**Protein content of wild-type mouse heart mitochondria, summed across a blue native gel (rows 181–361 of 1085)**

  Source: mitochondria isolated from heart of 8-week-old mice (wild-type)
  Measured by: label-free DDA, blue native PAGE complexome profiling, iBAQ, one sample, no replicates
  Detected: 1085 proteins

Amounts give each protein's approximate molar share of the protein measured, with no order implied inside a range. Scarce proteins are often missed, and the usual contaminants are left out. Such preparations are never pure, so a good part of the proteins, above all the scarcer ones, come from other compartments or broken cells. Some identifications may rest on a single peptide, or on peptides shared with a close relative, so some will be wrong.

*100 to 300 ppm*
gene	protein
Actb	Actin, cytoplasmic 1
Aldoa	Fructose-bisphosphate aldolase A
Atp1a1	Sodium/potassium-transporting ATPase subunit alpha-1
Atp1b1	Sodium/potassium-transporting ATPase subunit beta-1
Ckm	Creatine kinase M-type
Eef1a2	Elongation factor 1-alpha 2
Fabp4	Fatty acid-binding protein, adipocyte
Fam162a	Protein FAM162A
Gm8797	Predicted pseudogene 8797
H4c1	Histone H4
Hibadh	3-hydroxyisobutyrate dehydrogenase, mitochondrial
Hint2	Adenosine 5'-monophosphoramidase HINT2
Idh3g	Isocitrate dehydrogenase [NAD] subunit gamma 1, mitochondrial
Letm1	Mitochondrial proton/calcium exchanger protein
Mdh1	Malate dehydrogenase, cytoplasmic
Ndufv3	NADH dehydrogenase [ubiquinone] flavoprotein 3, mitochondrial
Opa3	Optic atrophy 3 protein homolog
Ptges2	Prostaglandin E synthase 2
Sdr39u1	Epimerase family protein SDR39U1
Suclg1	Succinate--CoA ligase [ADP/GDP-forming] subunit alpha, mitochondrial
Timm13	Mitochondrial import inner membrane translocase subunit Tim13
Timm17a	Mitochondrial import inner membrane translocase subunit Tim17-A
Timm50	Mitochondrial import inner membrane translocase subunit TIM50
Tmem256	Transmembrane protein 256
Tmem65	Transmembrane protein 65
Tnnt2	Troponin T, cardiac muscle

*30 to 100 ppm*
gene	protein name
Abcb7	Iron-sulfur clusters transporter ABCB7, mitochondrial
Abcb8	Mitochondrial potassium channel ATP-binding subunit
Acad9	Complex I assembly factor ACAD9, mitochondrial
Acss1	Acetyl-coenzyme A synthetase 2-like, mitochondrial
Adck1	AarF domain-containing protein kinase 1
Afg3l2	Mitochondrial inner membrane m-AAA protease component AFG3L2
Ak1	Adenylate kinase isoenzyme 1
Ak2	Adenylate kinase 2, mitochondrial
Ak3	GTP:AMP phosphotransferase AK3, mitochondrial
Akr1b10	Aldo-keto reductase family 1, member B10 (aldose reductase)
Aldh6a1	Methylmalonate-semialdehyde/malonate-semialdehyde dehydrogenase [acylating], mitochondrial
Anxa2	Annexin A2
Apoa1	Apolipoprotein A-I
Atad1	Outer mitochondrial transmembrane helix translocase
Atad3a	ATPase family AAA domain-containing protein 3A
Bcs1l	Mitochondrial chaperone BCS1
Bdh1	D-beta-hydroxybutyrate dehydrogenase, mitochondrial
Bsg	Basigin
C1qbp	Complement component 1 Q subcomponent-binding protein, mitochondrial
Cbr2	Carbonyl reductase [NADPH] 2
Cd81	CD81 antigen
Ces1d	Carboxylesterase 1D
Cfl1	Cofilin, non-muscle isoform
Coq8a	Atypical kinase COQ8A, mitochondrial
Coq9	Ubiquinone biosynthesis protein COQ9, mitochondrial
Cox20	Cytochrome c oxidase assembly protein COX20, mitochondrial
Ctsd	Cathepsin D
Cyb5a	Cytochrome b5
Cyb5b	Cytochrome b5 type B
Dbt	Lipoamide acyltransferase component of branched-chain alpha-keto acid dehydrogenase complex, mitochondrial
Eci2	Enoyl-CoA delta isomerase 2
Ehd1	EH domain-containing protein 1
Eno3	Beta-enolase
Etfrf1	Electron transfer flavoprotein regulatory factor 1
Fabp5	Fatty acid-binding protein 5
Fam210a	Protein FAM210A
Fundc2	FUN14 domain-containing protein 2
Fxyd1	Phospholemman
Gatd3	Glutamine amidotransferase-like class 1 domain-containing protein 3, mitochondrial
Gcc2	GRIP and coiled-coil domain-containing protein 2
Got1	Aspartate aminotransferase, cytoplasmic
Gpx4	Glutathione peroxidase
Gripap1	GRIP1-associated protein 1
Grpel1	GrpE protein homolog 1, mitochondrial
H3c1	Histone H3.1
H3f3a	Histone H3
Hibch	3-hydroxyisobutyryl-CoA hydrolase, mitochondrial
Hk2	Hexokinase
Hsdl2	Hydroxysteroid dehydrogenase-like protein 2
Hspa5	Endoplasmic reticulum chaperone BiP
Hspa8	Heat shock cognate 71 kDa protein
Iars2	Isoleucine--tRNA ligase, mitochondrial
Isoc2a	Isochorismatase domain-containing protein 2A
Ldha	L-lactate dehydrogenase A chain
Ldhb	L-lactate dehydrogenase
Lmna	Prelamin-A/C
Lrpprc	Leucine-rich PPR motif-containing protein, mitochondrial
Mccc1	Methylcrotonoyl-CoA carboxylase subunit alpha, mitochondrial
Mcee	Methylmalonyl-CoA epimerase, mitochondrial
Mfn1	Mitofusin-1
Mrpl12	Large ribosomal subunit protein bL12m
Mtnd4l	NADH-ubiquinone oxidoreductase chain 4L
Nceh1	Neutral cholesterol ester hydrolase 1
Ndufaf3	NADH dehydrogenase [ubiquinone] 1 alpha subcomplex assembly factor 3
Ndufaf4	NADH dehydrogenase [ubiquinone] 1 alpha subcomplex assembly factor 4
Ogdhl	Ogdhl protein
Pccb	Propionyl-CoA carboxylase beta chain, mitochondrial
Pdia3	Protein disulfide-isomerase A3
Pdia6	Protein disulfide-isomerase A6
Psmd12	26S proteasome non-ATPase regulatory subunit 12
Ptrh2	Peptidyl-tRNA hydrolase 2, mitochondrial
Rab1a	RAB1A, member RAS oncogene family
Rab7a	Ras-related protein Rab-7a
Rap1b	Ras-related protein Rap-1b
Romo1	Reactive oxygen species modulator 1
Rpl18	60S ribosomal protein L18
Rpl22	Large ribosomal subunit protein eL22
Rplp1	Large ribosomal subunit protein P1
S100a11	Protein S100-A11
Sccpdh	Saccharopine dehydrogenase-like oxidoreductase
Serpina1c	Alpha-1-antitrypsin 1-3
Serpina3k	Serine protease inhibitor A3K
Slc25a10	Mitochondrial dicarboxylate carrier
Slc25a22	Mitochondrial glutamate carrier 1
Slc4a1	Band 3 anion transport protein
Stoml2	Stomatin-like protein 2, mitochondrial
Suox	Sulfite oxidase, mitochondrial
Tacc3	Transforming acidic coiled-coil-containing protein 3
Timm22	Mitochondrial import inner membrane translocase subunit Tim22
Timm8a1	Mitochondrial import inner membrane translocase subunit Tim8 A
Timm9	Mitochondrial import inner membrane translocase subunit Tim9
Tmem143	Transmembrane protein 143
Tomm20	Mitochondrial import receptor subunit TOM20 homolog
Tomm40	Mitochondrial import receptor subunit TOM40 homolog
Tomm7	Mitochondrial import receptor subunit TOM7 homolog
Tuba1b	Tubulin alpha-1B chain
Ubxn8	UBX domain-containing protein 8
Vim	Vimentin
Ywhaz	14-3-3 protein zeta/delta

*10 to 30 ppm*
symbol	protein name
Abcb10	ATP-binding cassette sub-family B member 10, mitochondrial
Acad12	Acyl-Coenzyme A dehydrogenase family, member 12
Agk	Acylglycerol kinase, mitochondrial
Aldh1b1	Aldehyde dehydrogenase X, mitochondrial
Aldh4a1	Delta-1-pyrroline-5-carboxylate dehydrogenase, mitochondrial
Aldh5a1	Succinate-semialdehyde dehydrogenase, mitochondrial
Anxa5	Annexin A5
Arf1	ADP-ribosylation factor 1
Capn3	Calpain-3
Clybl	Citramalyl-CoA lyase, mitochondrial
Coa3	Cytochrome c oxidase assembly factor 3 homolog, mitochondrial
Cox7a2l	Cytochrome c oxidase subunit 7A-related protein, mitochondrial
Cyb5r1	NADH-cytochrome b5 reductase 1
Cyb5r3	NADH-cytochrome b5 reductase
Dcakd	Dephospho-CoA kinase domain-containing protein
Dhrs4	Dehydrogenase/reductase SDR family member 4
Dnajc11	DnaJ homolog subfamily C member 11
Dsp	Desmoplakin
Eno1	Alpha-enolase
Gcdh	Glutaryl-CoA dehydrogenase, mitochondrial
Glud1	Glutamate dehydrogenase 1, mitochondrial
Gnb2	Guanine nucleotide-binding protein G(I)/G(S)/G(T) subunit beta-2
Grip1	Glutamate receptor-interacting protein 1
Hccs	Holocytochrome c-type synthase
Higd2a	HIG1 domain family member 2A
Hsd17b8	(3R)-3-hydroxyacyl-CoA dehydrogenase
Hsp90b1	Endoplasmin
L2hgdh	L-2-hydroxyglutarate dehydrogenase, mitochondrial
Lonp1	Lon protease homolog, mitochondrial
Macrod1	ADP-ribose glycohydrolase MACROD1
Mccc2	Methylcrotonoyl-CoA carboxylase beta chain, mitochondrial
Mdm4	Protein Mdm4
mt-Co3	Cytochrome c oxidase subunit 3
Ndrg2	Protein NDRG2
Nek8	Serine/threonine-protein kinase Nek8
Ociad1	OCIA domain-containing protein 1
P4hb	Protein disulfide-isomerase
Pcca	Propionyl-CoA carboxylase alpha chain, mitochondrial
Pkm	Pyruvate kinase PKM
Pof1b	Protein POF1B
Ppia	Peptidyl-prolyl cis-trans isomerase A
Prdx1	Peroxiredoxin-1
Rab10	Ras-related protein Rab-10
Rab6b	Ras-related protein Rab-6B
Rmdn1	Regulator of microtubule dynamics protein 1
Rps7	Small ribosomal subunit protein eS7
Slc16a1	Monocarboxylate transporter 1
Slc25a1	Tricarboxylate transport protein, mitochondrial
Sod1	Superoxide dismutase [Cu-Zn]
Suclg2	Succinate--CoA ligase [GDP-forming] subunit beta, mitochondrial
Tmem11	Transmembrane protein 11, mitochondrial
Tmem177	Transmembrane protein 177
Tomm70	Mitochondrial import receptor subunit TOM70
Tpi1	Triosephosphate isomerase
Tubb4b	Tubulin beta-4B chain
Ucp3	Putative mitochondrial transporter UCP3